**HexCer 43:2;O2**

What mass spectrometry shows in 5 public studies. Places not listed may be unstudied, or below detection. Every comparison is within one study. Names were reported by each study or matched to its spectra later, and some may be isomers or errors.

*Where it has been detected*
RCC4 cells (Homo sapiens) | 1 study
brain (Mus musculus) | 1 study
eye (Mus musculus) | 1 study
cerebral cortex (Mus musculus) | 1 study
hippocampus (Rattus norvegicus) | 1 study
optic chiasm (Xenopus laevis) | 1 study
optic tectum (Xenopus laevis) | 1 study